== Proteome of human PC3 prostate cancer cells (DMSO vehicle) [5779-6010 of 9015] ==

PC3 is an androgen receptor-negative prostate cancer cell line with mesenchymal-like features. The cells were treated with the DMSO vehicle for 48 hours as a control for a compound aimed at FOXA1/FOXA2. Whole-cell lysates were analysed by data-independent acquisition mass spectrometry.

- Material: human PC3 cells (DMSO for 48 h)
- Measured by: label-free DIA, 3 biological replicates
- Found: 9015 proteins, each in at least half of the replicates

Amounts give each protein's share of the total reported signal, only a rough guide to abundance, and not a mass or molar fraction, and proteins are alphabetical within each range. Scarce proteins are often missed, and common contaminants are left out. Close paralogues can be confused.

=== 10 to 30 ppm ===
- ABCC10 ATP-binding cassette sub-family C member 10
- ABL1 Tyrosine-protein kinase ABL1
- ACSS1 Acetyl-coenzyme A synthetase 2-like, mitochondrial
- ACTR5 Actin-related protein 5
- ADAT3 Probable inactive tRNA-specific adenosine deaminase-like protein 3
- AFG1L AFG1-like ATPase
- ALDH3B1 Aldehyde dehydrogenase family 3 member B1
- AMBRA1 Activating molecule in BECN1-regulated autophagy protein 1
- AMD1 S-adenosylmethionine decarboxylase proenzyme
- ANTKMT Adenine nucleotide translocase lysine N-methyltransferase
- APBB2 Amyloid beta precursor protein binding family B member 2
- ARHGAP11A Rho GTPase-activating protein 11A
- ARHGAP39 Rho GTPase-activating protein 39
- ARRDC1 Arrestin domain-containing protein 1
- ARSA Arylsulfatase A
- ASF1A Histone chaperone ASF1A
- ATF7IP Activating transcription factor 7-interacting protein 1
- ATPAF2 ATP synthase mitochondrial F1 complex assembly factor 2
- B3GALNT1 UDP-GalNAc:beta-1,3-N-acetylgalactosaminyltransferase 1
- BAZ2A Bromodomain adjacent to zinc finger domain protein 2A
- BDH2 Dehydrogenase/reductase SDR family member 6
- BIRC2 Baculoviral IAP repeat-containing protein 2
- BPGM Bisphosphoglycerate mutase
- BRD7 Bromodomain-containing protein 7
- BRIP1 Fanconi anemia group J protein
- C1orf198 Uncharacterized protein C1orf198
- C6orf47 Uncharacterized protein C6orf47
- CADPS2 Calcium-dependent secretion activator 2
- CASP9 Caspase-9
- CCDC97 Coiled-coil domain-containing protein 97
- CDIN1 CDAN1-interacting nuclease 1
- CDK17 Cyclin-dependent kinase 17
- CENPS Centromere protein S
- CEP131 Centrosomal protein of 131 kDa
- CEP135 Centrosomal protein of 135 kDa
- CGN Cingulin
- CHCHD5 Coiled-coil-helix-coiled-coil-helix domain-containing protein 5
- CHD6 Chromodomain-helicase-DNA-binding protein 6
- CHST14 Carbohydrate sulfotransferase 14
- CLCN2 Chloride channel protein 2
- CLCN4 H(+)/Cl(-) exchange transporter 4
- CNRIP1 CB1 cannabinoid receptor-interacting protein 1
- COMMD1 COMM domain-containing protein 1
- COQ5 2-methoxy-6-polyprenyl-1,4-benzoquinol methylase, mitochondrial
- CPA4 Carboxypeptidase A4
- CPM Carboxypeptidase M
- CTNNBIP1 Beta-catenin-interacting protein 1
- DAPP1 Dual adapter for phosphotyrosine and 3-phosphotyrosine and 3-phosphoinositide
- DDX60L Probable ATP-dependent RNA helicase DDX60-like
- DENND10P1 Putative DENN domain-containing protein 10 B
- DGKH Diacylglycerol kinase eta
- DLGAP4 Disks large-associated protein 4
- DOCK9 Dedicator of cytokinesis protein 9
- DROSHA Ribonuclease 3
- DTWD2 tRNA-uridine aminocarboxypropyltransferase 2
- DUSP11 RNA/RNP complex-1-interacting phosphatase
- EIF4ENIF1 Eukaryotic translation initiation factor 4E transporter
- ENGASE Cytosolic endo-beta-N-acetylglucosaminidase
- EPDR1 Mammalian ependymin-related protein 1
- EPHA5 Ephrin type-A receptor 5
- ERCC6 DNA excision repair protein ERCC-6
- ETV4 ETS translocation variant 4
- EXO1 Exonuclease 1
- F8A1 40-kDa huntingtin-associated protein
- FAM111A Serine protease FAM111A
- FAM117A Protein FAM117A
- FAM118A Protein FAM118A
- FBXW2 F-box/WD repeat-containing protein 2
- FLCN Folliculin
- FOSL1 Fos-related antigen 1
- FOXO3 Forkhead box protein O3
- FZD8 Frizzled-8
- GABARAP Gamma-aminobutyric acid receptor-associated protein
- GEMIN6 Gem-associated protein 6
- GGNBP2 Gametogenetin-binding protein 2
- GHITM Growth hormone-inducible transmembrane protein
- GMEB2 Glucocorticoid modulatory element-binding protein 2
- GPC1 Glypican-1
- GTF2H5 General transcription factor IIH subunit 5
- HJURP Holliday junction recognition protein
- HMGXB4 HMG domain-containing protein 4
- HOOK2 Protein Hook homolog 2
- HYDIN Hydrocephalus-inducing protein homolog
- IFT81 Intraflagellar transport protein 81 homolog
- IP6K2 Inositol hexakisphosphate kinase 2
- IRF2BP2 Interferon regulatory factor 2-binding protein 2
- KAT6B Histone acetyltransferase KAT6B
- KAT8 Histone acetyltransferase KAT8
- KCTD21 BTB/POZ domain-containing protein KCTD21
- KDM5C Lysine-specific demethylase 5C
- KIF21A Kinesin-like protein KIF21A
- KIF7 Kinesin-like protein KIF7
- KLF10 Krueppel-like factor 10
- KLHL18 Kelch-like protein 18
- KXD1 KxDL motif-containing protein 1
- L3MBTL2 Lethal(3)malignant brain tumor-like protein 2
- LIMCH1 LIM and calponin homology domains-containing protein 1
- LIMK1 LIM domain kinase 1
- LRIF1 Ligand-dependent nuclear receptor-interacting factor 1
- MADD MAP kinase-activating death domain protein
- MAF1 Repressor of RNA polymerase III transcription MAF1 homolog
- MAGIX PDZ domain-containing protein MAGIX
- MAN1B1 Endoplasmic reticulum mannosyl-oligosaccharide 1,2-alpha-mannosidase
- MAN2C1 Alpha-mannosidase 2C1
- MANEA Glycoprotein endo-alpha-1,2-mannosidase
- MAPKAPK5 MAP kinase-activated protein kinase 5
- MED26 Mediator of RNA polymerase II transcription subunit 26
- MELK Maternal embryonic leucine zipper kinase
- MFAP3 Microfibril-associated glycoprotein 3
- MIF4GD MIF4G domain-containing protein
- MKNK1 MAP kinase-interacting serine/threonine-protein kinase 1
- MRM1 rRNA methyltransferase 1, mitochondrial
- MRPL30 Large ribosomal subunit protein uL30m
- MRPL42 Large ribosomal subunit protein mL42
- MRPL48 Large ribosomal subunit protein mL48
- MRPL51 Large ribosomal subunit protein mL51
- MRPS18C Small ribosomal subunit protein bS18m
- MRTFB Myocardin-related transcription factor B
- MYBL2 Myb-related protein B
- NAA80 N-alpha-acetyltransferase 80
- NAGPA N-acetylglucosamine-1-phosphodiester alpha-N-acetylglucosaminidase
- NBEAL1 Neurobeachin-like protein 1
- NCS1 Neuronal calcium sensor 1
- NDST2 Bifunctional heparan sulfate N-deacetylase/N-sulfotransferase 2
- NKTR NK-tumor recognition protein
- NRIP1 Nuclear receptor-interacting protein 1
- NSMCE2 E3 SUMO-protein ligase NSE2
- NT5C3B 7-methylguanosine phosphate-specific 5'-nucleotidase
- NUDT1 Oxidized purine nucleoside triphosphate hydrolase
- OBI1 ORC ubiquitin ligase 1
- ODC1 Ornithine decarboxylase
- OIP5 Protein Mis18-beta
- PACS2 Phosphofurin acidic cluster sorting protein 2
- PDF Peptide deformylase, mitochondrial
- PEAK1 Inactive tyrosine-protein kinase PEAK1
- PEX13 Peroxisomal membrane protein PEX13
- PHC3 Polyhomeotic-like protein 3
- PIGA Phosphatidylinositol N-acetylglucosaminyltransferase subunit A
- PIKFYVE 1-phosphatidylinositol 3-phosphate 5-kinase
- PISD Phosphatidylserine decarboxylase proenzyme, mitochondrial
- PLEKHF1 Pleckstrin homology domain-containing family F member 1
- PLEKHM1 Pleckstrin homology domain-containing family M member 1
- PLEKHM2 Pleckstrin homology domain-containing family M member 2
- POLR2D DNA-directed RNA polymerase II subunit RPB4
- POLR3C DNA-directed RNA polymerase III subunit RPC3
- POP5 Ribonuclease P/MRP protein subunit POP5
- PPP2R3A Serine/threonine-protein phosphatase 2A regulatory subunit B'' subunit alpha
- PPP3CC Serine/threonine-protein phosphatase 2B catalytic subunit gamma isoform
- PRCC Proline-rich protein PRCC
- PRKD2 Serine/threonine-protein kinase D2
- PRMT9 Protein arginine N-methyltransferase 9
- PRR14 Proline-rich protein 14
- PTPRJ Receptor-type tyrosine-protein phosphatase eta
- PTRH1 Peptidyl-tRNA hydrolase
- R3HDM1 R3H domain-containing protein 1
- RAB30 Ras-related protein Rab-30
- RAC3 Ras-related C3 botulinum toxin substrate 3
- RAD54L2 Helicase ARIP4
- RAI1 Retinoic acid-induced protein 1
- RALBP1 RalA-binding protein 1
- RALGAPA2 Ral GTPase-activating protein subunit alpha-2
- RAPGEF2 Rap guanine nucleotide exchange factor 2
- RBFA Putative ribosome-binding factor A, mitochondrial
- RBKS Ribokinase
- RBM26 RNA-binding protein 26
- RETREG2 Reticulophagy regulator 2
- RFTN1 Raftlin
- RIPK4 Receptor-interacting serine/threonine-protein kinase 4
- RLF Zinc finger protein Rlf
- RPAP2 Putative RNA polymerase II subunit B1 CTD phosphatase RPAP2
- RTL8A Retrotransposon Gag-like protein 8A
- RWDD2B RWD domain-containing protein 2B
- S100A3 Protein S100-A3
- SCAP Sterol regulatory element-binding protein cleavage-activating protein
- SDF2 Stromal cell-derived factor 2
- SELENOI Ethanolaminephosphotransferase 1
- SFXN2 Sideroflexin-2
- SIDT1 SID1 transmembrane family member 1
- SIRT6 NAD-dependent protein deacylase sirtuin-6
- SLC10A7 Sodium/bile acid cotransporter 7
- SLC19A1 Reduced folate transporter
- SLC44A2 Choline transporter-like protein 2
- SLMAP Sarcolemmal membrane-associated protein
- SMG5 Nonsense-mediated mRNA decay factor SMG5
- SMIM11 Small integral membrane protein 11
- SMYD2 N-lysine methyltransferase SMYD2
- SNX24 Sorting nexin-24
- SNX29 Sorting nexin-29
- SPA17 Sperm surface protein Sp17
- STAMBPL1 AMSH-like protease
- STC2 Stanniocalcin-2
- STK17A Serine/threonine-protein kinase 17A
- STX17 Syntaxin-17
- SUPT7L STAGA complex 65 subunit gamma
- SUV39H1 Histone-lysine N-methyltransferase SUV39H1
- TACSTD2 Tumor-associated calcium signal transducer 2
- TAP2 Antigen peptide transporter 2
- TBC1D10A TBC1 domain family member 10A
- TBC1D2B TBC1 domain family member 2B
- TBC1D7 TBC1 domain family member 7
- TBCK TBC domain-containing protein kinase-like protein
- TDRP Testis development-related protein
- TEDC1 Tubulin epsilon and delta complex protein 1
- THAP11 THAP domain-containing protein 11
- TM7SF2 Delta(14)-sterol reductase TM7SF2
- TMEM160 Transmembrane protein 160
- TMEM209 Transmembrane protein 209
- TMEM63A Mechanosensitive cation channel TMEM63A
- TNFRSF21 Tumor necrosis factor receptor superfamily member 21
- TNK2 Activated CDC42 kinase 1
- TPM1 Tropomyosin alpha-1 chain
- TRAF4 TNF receptor-associated factor 4
- TRAPPC2L Trafficking protein particle complex subunit 2-like protein
- TRERF1 Transcriptional-regulating factor 1
- TRIM38 E3 ubiquitin-protein ligase TRIM38
- TRIM39 E3 ubiquitin-protein ligase TRIM39
- TTI2 TELO2-interacting protein 2
- UQCC5 Ubiquinol-cytochrome c reductase complex assembly factor 5
- UQCC6 Ubiquinol-cytochrome c reductase complex assembly factor 6
- UVSSA UV-stimulated scaffold protein A
- VCPKMT Protein N-lysine methyltransferase METTL21D
- VPS37A Vacuolar protein sorting-associated protein 37A
- WNT7A Protein Wnt-7a
- XPR1 Solute carrier family 53 member 1
- ZFAND5 AN1-type zinc finger protein 5
- ZFAND6 AN1-type zinc finger protein 6
- ZFYVE21 Zinc finger FYVE domain-containing protein 21
- ZNF280C Zinc finger protein 280C
- ZNF316 Zinc finger protein 316
- ZNF384 Zinc finger protein 384
- ZNF451 E3 SUMO-protein ligase ZNF451
- ZNF592 Zinc finger protein 592